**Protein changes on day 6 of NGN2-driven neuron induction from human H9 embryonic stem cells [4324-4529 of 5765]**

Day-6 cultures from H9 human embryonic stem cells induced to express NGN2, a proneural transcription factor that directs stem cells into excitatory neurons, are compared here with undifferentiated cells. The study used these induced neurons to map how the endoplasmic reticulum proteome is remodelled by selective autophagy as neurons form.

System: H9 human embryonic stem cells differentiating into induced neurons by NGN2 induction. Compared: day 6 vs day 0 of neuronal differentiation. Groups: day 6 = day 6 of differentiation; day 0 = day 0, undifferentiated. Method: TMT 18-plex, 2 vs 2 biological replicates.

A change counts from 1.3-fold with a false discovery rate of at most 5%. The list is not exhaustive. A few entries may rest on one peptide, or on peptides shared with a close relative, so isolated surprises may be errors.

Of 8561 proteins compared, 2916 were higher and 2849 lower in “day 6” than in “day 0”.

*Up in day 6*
TUBGCP3 (Gamma-tubulin complex component 3): 1.6x, 2/2 agree, q=4e-06; AKAP5 (A-kinase anchor protein 5): 1.6x, 2/2 agree, q=0.003; PHYH (Phytanoyl-CoA dioxygenase, peroxisomal): 1.6x, 2/2 agree, q=0.0003; FAM120B (Constitutive coactivator of peroxisome proliferator-activated receptor gamma): 1.6x, 2/2 agree, q=2e-05; DNALI1 (Axonemal dynein light intermediate polypeptide 1): 1.6x, 2/2 agree, q=0.0004; TTN (Titin): 1.6x, 2/2 agree, q=0.0001; SNAP29 (Synaptosomal-associated protein 29): 1.6x, 2/2 agree, q=6e-06; EEA1 (Early endosome antigen 1): 1.6x, 2/2 agree, q=4e-06; FAM120C (Constitutive coactivator of PPAR-gamma-like protein 2): 1.6x, 2/2 agree, q=0.0003.
TIMM9 (Mitochondrial import inner membrane translocase subunit Tim9): 1.6x, 2/2 agree, q=0.005; ARMC5 (Armadillo repeat-containing protein 5): 1.6x, 2/2 agree, q=0.0008; SNX14 (Sorting nexin-14): 1.6x, 2/2 agree, q=1e-05; RHOT1 (Mitochondrial Rho GTPase 1): 1.6x, 2/2 agree, q=4e-06; H1-4 (Histone H1.4): 1.6x, 2/2 agree, q=1e-05; MED23 (Mediator of RNA polymerase II transcription subunit 23): 1.6x, 2/2 agree, q=5e-06; WDR91 (WD repeat-containing protein 91): 1.6x, 2/2 agree, q=3e-05; ARK2N (Protein ARK2N): 1.6x, 2/2 agree, q=4e-05; GOLGA1 (Golgin subfamily A member 1): 1.6x, 2/2 agree, q=4e-06.
ZFYVE27 (Protrudin): 1.6x, 2/2 agree, q=4e-06; CCDC102A (Coiled-coil domain-containing protein 102A): 1.6x, 2/2 agree, q=1e-05; ACVR1 (Activin receptor type-1): 1.6x, 2/2 agree, q=0.0007; FCHSD2 (F-BAR and double SH3 domains protein 2): 1.6x, 2/2 agree, q=3e-05; SUMF2 (Inactive C-alpha-formylglycine-generating enzyme 2): 1.6x, 2/2 agree, q=2e-05; BTG1 (Protein BTG1): 1.6x, 2/2 agree, q=0.0003; GLRX (Glutaredoxin-1): 1.6x, 2/2 agree, q=5e-05; ATP6V1B1 (V-type proton ATPase subunit B, kidney isoform): 1.6x, 2/2 agree, q=3e-05; SMYD3 (Histone-lysine N-methyltransferase SMYD3): 1.6x, 2/2 agree, q=9e-06.
ZSCAN25 (Zinc finger and SCAN domain-containing protein 25): 1.6x, 2/2 agree, q=6e-05; HEXD (Hexosaminidase D): 1.6x, 2/2 agree, q=5e-05; DLST (Dihydrolipoyllysine-residue succinyltransferase component of 2-oxoglutarate dehydrogenase complex, mitochondrial): 1.6x, 2/2 agree, q=5e-06; SLC25A22 (Mitochondrial glutamate carrier 1): 1.6x, 2/2 agree, q=5e-06; MON1B (Vacuolar fusion protein MON1 homolog B): 1.6x, 2/2 agree, q=1e-05; RAD17 (Cell cycle checkpoint protein RAD17): 1.6x, 2/2 agree, q=8e-05; EPS15L1 (Epidermal growth factor receptor substrate 15-like 1): 1.6x, 2/2 agree, q=2e-05; SBDS (Ribosome maturation protein SBDS): 1.6x, 2/2 agree, q=5e-06; INTS15 (Integrator complex subunit 15): 1.6x, 2/2 agree, q=8e-06.
FBXO42 (F-box only protein 42): 1.6x, 2/2 agree, q=0.0002; TERF2 (Telomeric repeat-binding factor 2): 1.6x, 2/2 agree, q=0.0002; A0A096LPI6 (readthrough, Utp12 domain-containing protein): 1.5x, 2/2 agree, q=5e-06; N4BP2L2 (NEDD4-binding protein 2-like 2): 1.5x, 2/2 agree, q=0.002; LPIN2 (Phosphatidate phosphatase LPIN2): 1.5x, 2/2 agree, q=2e-05; UBE2E3 (Ubiquitin-conjugating enzyme E2 E3): 1.5x, 2/2 agree, q=9e-06; ST3GAL6 (Type 2 lactosamine alpha-2,3-sialyltransferase): 1.5x, 2/2 agree, q=0.0002; TARS3 (Threonine--tRNA ligase 2, cytoplasmic): 1.5x, 2/2 agree, q=5e-06; SLC25A24 (Mitochondrial adenyl nucleotide antiporter SLC25A24): 1.5x, 2/2 agree, q=5e-06.
GLUD1 (Glutamate dehydrogenase 1, mitochondrial): 1.5x, 2/2 agree, q=7e-06; NRDE2 (Nuclear exosome regulator NRDE2): 1.5x, 2/2 agree, q=7e-05; IFT27 (Intraflagellar transport protein 27 homolog): 1.5x, 2/2 agree, q=5e-06; SMPDL3A (Cyclic GMP-AMP phosphodiesterase SMPDL3A): 1.5x, 2/2 agree, q=0.0002; DGLUCY (D-glutamate cyclase, mitochondrial): 1.5x, 2/2 agree, q=1e-05; TRNAU1AP (tRNA selenocysteine 1-associated protein 1): 1.5x, 2/2 agree, q=1e-05; MICOS13 (MICOS complex subunit MIC13): 1.5x, 2/2 agree, q=5e-06; ELF1 (ETS-related transcription factor Elf-1): 1.5x, 2/2 agree, q=0.003; PTPN1 (Tyrosine-protein phosphatase non-receptor type 1): 1.5x, 2/2 agree, q=5e-06.
OXCT1 (Succinyl-CoA:3-ketoacid coenzyme A transferase 1, mitochondrial): 1.5x, 2/2 agree, q=5e-06; GMEB2 (Glucocorticoid modulatory element-binding protein 2): 1.5x, 2/2 agree, q=5e-06; DOLPP1 (Dolichyldiphosphatase 1): 1.5x, 2/2 agree, q=5e-05; NDUFS2 (NADH dehydrogenase [ubiquinone] iron-sulfur protein 2, mitochondrial): 1.5x, 2/2 agree, q=5e-06; DNAAF9 (Dynein axonemal assembly factor 9): 1.5x, 2/2 agree, q=0.0002; VPS28 (Vacuolar protein sorting-associated protein 28 homolog): 1.5x, 2/2 agree, q=5e-06; SPIN3 (Spindlin-3): 1.5x, 2/2 agree, q=0.002; HACD3 (Very-long-chain (3R)-3-hydroxyacyl-CoA dehydratase 3): 1.5x, 2/2 agree, q=5e-06; FXR2 (RNA-binding protein FXR2): 1.5x, 2/2 agree, q=6e-06.
TIGD2 (Tigger transposable element-derived protein 2): 1.5x, 2/2 agree, q=0.01; STX17 (Syntaxin-17): 1.5x, 2/2 agree, q=6e-06; PCMTD1 (Protein-L-isoaspartate O-methyltransferase domain-containing protein 1): 1.5x, 2/2 agree, q=0.0006; TFG (Protein TFG): 1.5x, 2/2 agree, q=2e-05; RTN4 (Reticulon-4): 1.5x, 2/2 agree, q=2e-05; ISOC1 (Isochorismatase domain-containing protein 1): 1.5x, 2/2 agree, q=5e-06; CAMK1D (Calcium/calmodulin-dependent protein kinase type 1D): 1.5x, 2/2 agree, q=4e-05; PLOD1 (Procollagen-lysine,2-oxoglutarate 5-dioxygenase 1): 1.5x, 2/2 agree, q=8e-05; NDST1 (Bifunctional heparan sulfate N-deacetylase/N-sulfotransferase 1): 1.5x, 2/2 agree, q=2e-05.
THAP9 (DNA transposase THAP9): 1.5x, 2/2 agree, q=4e-05; TMBIM6 (Bax inhibitor 1): 1.5x, 2/2 agree, q=0.0001; CDC42BPB (Serine/threonine-protein kinase MRCK beta): 1.5x, 2/2 agree, q=1e-05; DGAT1 (Diacylglycerol O-acyltransferase 1): 1.5x, 2/2 agree, q=0.0001; IMPA1 (Inositol monophosphatase 1): 1.5x, 2/2 agree, q=5e-06; INPP4A (Inositol polyphosphate-4-phosphatase type I A): 1.5x, 2/2 agree, q=0.0001; HSD17B10 (3-hydroxyacyl-CoA dehydrogenase type-2): 1.5x, 2/2 agree, q=5e-06; PUDP (Pseudouridine-5'-phosphatase): 1.5x, 2/2 agree, q=5e-06; OSBPL5 (Oxysterol-binding protein-related protein 5): 1.5x, 2/2 agree, q=5e-06.
ZBTB37 (Zinc finger and BTB domain-containing protein 37): 1.5x, 2/2 agree, q=0.0001; PPP1R21 (Protein phosphatase 1 regulatory subunit 21): 1.5x, 2/2 agree, q=5e-06; CDAN1 (Codanin-1): 1.5x, 2/2 agree, q=5e-05; OTUD5 (OTU domain-containing protein 5): 1.5x, 2/2 agree, q=9e-05; CRTC2 (CREB-regulated transcription coactivator 2): 1.5x, 2/2 agree, q=3e-05; IFNAR1 (Interferon alpha/beta receptor 1): 1.5x, 2/2 agree, q=0.001; SMIM12 (Small integral membrane protein 12): 1.5x, 2/2 agree, q=0.0004; HYKK (Hydroxylysine kinase): 1.5x, 2/2 agree, q=0.001; SYVN1 (E3 ubiquitin-protein ligase synoviolin): 1.5x, 2/2 agree, q=9e-06.
RAB23 (Ras-related protein Rab-23): 1.5x, 2/2 agree, q=6e-06; OSBPL8 (Oxysterol-binding protein-related protein 8): 1.5x, 2/2 agree, q=6e-06; SDCCAG8 (Serologically defined colon cancer antigen 8): 1.5x, 2/2 agree, q=0.0005; RMDN2 (Regulator of microtubule dynamics protein 2): 1.5x, 2/2 agree, q=4e-05; OARD1 (ADP-ribose glycohydrolase OARD1): 1.5x, 2/2 agree, q=6e-06; BPHL (Serine hydrolase BPHL): 1.5x, 2/2 agree, q=1e-05; ATP6V0D1 (V-type proton ATPase subunit d 1): 1.5x, 2/2 agree, q=6e-06; PBXIP1 (Pre-B-cell leukemia transcription factor-interacting protein 1): 1.5x, 2/2 agree, q=6e-06; RALGAPA2 (Ral GTPase-activating protein subunit alpha-2): 1.5x, 2/2 agree, q=3e-05.
CNTNAP2 (Contactin-associated protein-like 2): 1.5x, 2/2 agree, q=0.0003; KPNA1 (Importin subunit alpha-5): 1.5x, 2/2 agree, q=6e-06; ATP6V1B2 (V-type proton ATPase subunit B, brain isoform): 1.5x, 2/2 agree, q=6e-06; CDYL2 (Chromodomain Y-like protein 2): 1.5x, 2/2 agree, q=8e-06.

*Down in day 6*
ORC5 (Origin recognition complex subunit 5): 1.5x, 2/2 agree, q=1e-05; ATP1B3 (Sodium/potassium-transporting ATPase subunit beta-3): 1.5x, 2/2 agree, q=7e-06; REV1 (DNA repair protein REV1): 1.5x, 2/2 agree, q=3e-05; STARD7 (StAR-related lipid transfer protein 7, mitochondrial): 1.5x, 2/2 agree, q=0.001; RUVBL2 (RuvB-like 2): 1.5x, 2/2 agree, q=7e-06; BCL7B (B-cell CLL/lymphoma 7 protein family member B): 1.5x, 2/2 agree, q=0.0002; SPPL2B (Signal peptide peptidase-like 2B): 1.5x, 2/2 agree, q=0.002; CHD8 (Chromodomain-helicase-DNA-binding protein 8): 1.5x, 2/2 agree, q=7e-06; NOMO2 (BOS complex subunit NOMO2): 1.5x, 2/2 agree, q=7e-06; ABCE1 (ATP-binding cassette sub-family E member 1): 1.5x, 2/2 agree, q=7e-06; TMED3 (Transmembrane emp24 domain-containing protein 3): 1.5x, 2/2 agree, q=7e-05; LSM12 (Protein LSM12): 1.5x, 2/2 agree, q=8e-06; SCAF1 (Splicing factor, arginine/serine-rich 19): 1.5x, 2/2 agree, q=2e-05; GPATCH8 (G patch domain-containing protein 8): 1.5x, 2/2 agree, q=0.0004; WDR25 (WD repeat-containing protein 25): 1.5x, 2/2 agree, q=0.0006.
DUSP11 (RNA/RNP complex-1-interacting phosphatase): 1.5x, 2/2 agree, q=0.0001; ANKRD17 (Ankyrin repeat domain-containing protein 17): 1.5x, 2/2 agree, q=1e-05; SCG5 (Neuroendocrine protein 7B2): 1.5x, 2/2 agree, q=0.003; OXA1L (Mitochondrial inner membrane protein OXA1L): 1.5x, 2/2 agree, q=1e-05; LRFN4 (Leucine-rich repeat and fibronectin type-III domain-containing protein 4): 1.5x, 2/2 agree, q=0.0002; BUD31 (Protein BUD31 homolog): 1.5x, 2/2 agree, q=0.006; SPDL1 (Protein Spindly): 1.5x, 2/2 agree, q=8e-06; C2CD3 (C2 domain-containing protein 3): 1.5x, 2/2 agree, q=4e-05; DAZAP1 (DAZ-associated protein 1): 1.5x, 2/2 agree, q=2e-05; YY1 (Transcriptional repressor protein YY1): 1.5x, 2/2 agree, q=2e-05; HS6ST2 (Heparan-sulfate 6-O-sulfotransferase 2): 1.5x, 2/2 agree, q=0.007; NSUN5 (28S rRNA (cytosine-C(5))-methyltransferase): 1.5x, 2/2 agree, q=1e-05; FLII (Protein flightless-1 homolog): 1.5x, 2/2 agree, q=2e-05; EZR (Ezrin): 1.5x, 2/2 agree, q=8e-06; WDCP (WD repeat and coiled-coil-containing protein): 1.5x, 2/2 agree, q=1e-05.
SELENOS (Selenoprotein S): 1.5x, 2/2 agree, q=2e-05; SRCAP (Helicase SRCAP): 1.5x, 2/2 agree, q=8e-06; PPIC (Peptidyl-prolyl cis-trans isomerase C): 1.5x, 2/2 agree, q=0.0001; NUP160 (Nuclear pore complex protein Nup160): 1.5x, 2/2 agree, q=2e-05; PABPC4 (Polyadenylate-binding protein 4): 1.5x, 2/2 agree, q=0.0001; AZIN1 (Antizyme inhibitor 1): 1.5x, 2/2 agree, q=0.003; DSCC1 (Sister chromatid cohesion protein DCC1): 1.5x, 2/2 agree, q=8e-06; WNK3 (Serine/threonine-protein kinase WNK3): 1.5x, 2/2 agree, q=8e-06; IGFBP2 (Insulin-like growth factor-binding protein 2): 1.5x, 2/2 agree, q=7e-05; PRRC1 (Protein PRRC1): 1.5x, 2/2 agree, q=8e-06; ARHGEF40 (Rho guanine nucleotide exchange factor 40): 1.5x, 2/2 agree, q=2e-05; SIX4 (Homeobox protein SIX4): 1.5x, 2/2 agree, q=0.0004; ATG4C (Cysteine protease ATG4C): 1.5x, 2/2 agree, q=1e-05; SCD (Stearoyl-CoA desaturase): 1.5x, 2/2 agree, q=0.007; NOL8 (Nucleolar protein 8): 1.5x, 2/2 agree, q=3e-05.
ATP5MF-PTCD1 (ATP5MF-PTCD1 readthrough, ATP5MF-PTCD1 readthrough): 1.5x, 2/2 agree, q=8e-06; NXF1 (Nuclear RNA export factor 1): 1.5x, 2/2 agree, q=8e-06; GPN3 (GPN-loop GTPase 3): 1.5x, 2/2 agree, q=1e-05; GFM1 (Elongation factor G, mitochondrial): 1.5x, 2/2 agree, q=8e-06; DIS3L (DIS3-like exonuclease 1): 1.5x, 2/2 agree, q=7e-05; HYCC1 (Hyccin): 1.5x, 2/2 agree, q=2e-05; RGPD3 (RanBP2-like and GRIP domain-containing protein 3): 1.5x, 2/2 agree, q=0.005; TFAP4 (Transcription factor AP-4): 1.5x, 2/2 agree, q=8e-05; RDH14 (Retinol dehydrogenase 14): 1.5x, 2/2 agree, q=6e-05; GMDS (GDP-mannose 4,6 dehydratase): 1.5x, 2/2 agree, q=9e-06; UMPS (Uridine 5'-monophosphate synthase): 1.5x, 2/2 agree, q=9e-06; BRIP1 (Fanconi anemia group J protein): 1.5x, 2/2 agree, q=1e-05; VAV3 (Guanine nucleotide exchange factor VAV3): 1.5x, 2/2 agree, q=3e-05; CCT2 (T-complex protein 1 subunit beta): 1.5x, 2/2 agree, q=9e-06; PDSS2 (All trans-polyprenyl-diphosphate synthase PDSS2): 1.5x, 2/2 agree, q=1e-05.
MYO5C (Unconventional myosin-Vc): 1.5x, 2/2 agree, q=3e-05; MPZL1 (Myelin protein zero-like protein 1): 1.5x, 2/2 agree, q=0.0001; CETN3 (Centrin-3): 1.5x, 2/2 agree, q=0.0003; MAIP1 (m-AAA protease-interacting protein 1, mitochondrial): 1.5x, 2/2 agree, q=0.0001; AGFG1 (Arf-GAP domain and FG repeat-containing protein 1): 1.5x, 2/2 agree, q=1e-05; MRTO4 (mRNA turnover protein 4 homolog): 1.5x, 2/2 agree, q=5e-05; EMC10 (ER membrane protein complex subunit 10): 1.5x, 2/2 agree, q=0.002; ARFGAP1 (ADP-ribosylation factor GTPase-activating protein 1): 1.5x, 2/2 agree, q=9e-06; CTDSPL2 (CTD small phosphatase-like protein 2): 1.5x, 2/2 agree, q=3e-05; RFC3 (Replication factor C subunit 3): 1.5x, 2/2 agree, q=9e-06; DIRAS1 (GTP-binding protein Di-Ras1): 1.5x, 2/2 agree, q=0.0009; IRF2 (Interferon regulatory factor 2): 1.5x, 2/2 agree, q=0.007; PPIF (Peptidyl-prolyl cis-trans isomerase F, mitochondrial): 1.5x, 2/2 agree, q=9e-06; MGMT (Methylated-DNA--protein-cysteine methyltransferase): 1.5x, 2/2 agree, q=0.001; FANCD2 (Fanconi anemia group D2 protein): 1.5x, 2/2 agree, q=9e-06.
PMM2 (Phosphomannomutase 2): 1.5x, 2/2 agree, q=2e-05; TMTC3 (Protein O-mannosyl-transferase TMTC3): 1.5x, 2/2 agree, q=9e-06; EIF3H (Eukaryotic translation initiation factor 3 subunit H): 1.5x, 2/2 agree, q=9e-06; UGT3A1 (UDP-glucuronosyltransferase 3A1): 1.5x, 2/2 agree, q=0.0004; ATP13A3 (Polyamine-transporting ATPase 13A3): 1.5x, 2/2 agree, q=1e-05; IQSEC2 (IQ motif and SEC7 domain-containing protein 2): 1.5x, 2/2 agree, q=0.0002; DCAF15 (DDB1- and CUL4-associated factor 15): 1.5x, 2/2 agree, q=0.0003; PTBP3 (Polypyrimidine tract-binding protein 3): 1.5x, 2/2 agree, q=1e-05; CEP89 (Centrosomal protein of 89 kDa): 1.5x, 2/2 agree, q=0.0003; TGFBR3 (Transforming growth factor beta receptor type 3): 1.5x, 2/2 agree, q=0.002; TBC1D25 (TBC1 domain family member 25): 1.5x, 2/2 agree, q=0.008; CTBP2 (C-terminal-binding protein 2): 1.5x, 2/2 agree, q=2e-05; DLG5 (Disks large homolog 5): 1.5x, 2/2 agree, q=0.001; PCNA (Proliferating cell nuclear antigen): 1.5x, 2/2 agree, q=1e-05; DKK3 (Dickkopf-related protein 3): 1.5x, 2/2 agree, q=0.002.
CCDC124 (Coiled-coil domain-containing protein 124): 1.5x, 2/2 agree, q=2e-05; RFC2 (Replication factor C subunit 2): 1.5x, 2/2 agree, q=1e-05; PRKCD (Protein kinase C delta type): 1.5x, 2/2 agree, q=1e-05; AASDH (Beta-alanine-activating enzyme): 1.5x, 2/2 agree, q=0.0006; WRAP73 (WD repeat-containing protein WRAP73): 1.5x, 2/2 agree, q=0.01; GCLC (Glutamate--cysteine ligase catalytic subunit): 1.5x, 2/2 agree, q=4e-05; TAF2 (Transcription initiation factor TFIID subunit 2): 1.5x, 2/2 agree, q=4e-05; PIK3CB (Phosphatidylinositol 4,5-bisphosphate 3-kinase catalytic subunit beta isoform): 1.5x, 2/2 agree, q=2e-05; KLHDC2 (Kelch domain-containing protein 2): 1.5x, 2/2 agree, q=0.001; LRRC1 (Leucine-rich repeat-containing protein 1): 1.5x, 2/2 agree, q=8e-05; NEURL4 (Neuralized-like protein 4): 1.5x, 2/2 agree, q=5e-05; RMI1 (RecQ-mediated genome instability protein 1): 1.5x, 2/2 agree, q=5e-05; TIMM29 (Mitochondrial import inner membrane translocase subunit Tim29): 1.5x, 2/2 agree, q=7e-05.